Chlamydomonas reinhardtii atpE, ATP synthase epsilon chain, chloroplastic [P07891]

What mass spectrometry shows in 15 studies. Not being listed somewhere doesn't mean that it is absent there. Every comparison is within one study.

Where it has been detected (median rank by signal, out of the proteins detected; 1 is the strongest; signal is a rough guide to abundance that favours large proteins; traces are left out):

  cultured cells: rank 270 of 1900 (12 studies, middle half 200 to 350)

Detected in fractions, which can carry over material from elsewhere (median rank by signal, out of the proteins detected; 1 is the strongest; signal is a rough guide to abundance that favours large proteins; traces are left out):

  chloroplasts, low-density membrane: rank 16 of 210 (1 study)
  chloroplasts, thylakoid membranes: rank 72 of 380 (1 study)
  thylakoids, BN-PAGE gel region: rank 180 of 820 (1 study)
  cultured cells, thylakoids: rank 320 of 2200 (1 study)

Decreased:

  high light for 24 h vs normal light, in Chlamydomonas reinhardtii cells grown photoautotrophically in TP medium (strains CC-124, CC-125 and CC-4375 IFT46::YFP): 1.5x (n=12)